NP_001230514.1 (ras-related C3 botulinum toxin substrate 1), Sus scrofa

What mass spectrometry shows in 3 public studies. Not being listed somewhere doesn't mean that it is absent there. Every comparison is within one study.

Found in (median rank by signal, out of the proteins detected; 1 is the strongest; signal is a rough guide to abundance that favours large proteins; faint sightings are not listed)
- muscle satellite cells [rank 220 of 2700 (1 study)]
- skeletal muscle (thigh) [rank 570 of 1700 (1 study)]
- heart [rank 590 of 1700 (1 study)]
- skeletal muscle [rank 610 of 1800 (2 studies, 600 to 630)]
- skeletal muscle (upper arm) [rank 630 of 1600 (1 study)]
- triceps brachii muscle [rank 510 of 950 (1 study)]
- biceps femoris muscle [rank 530 of 910 (1 study)]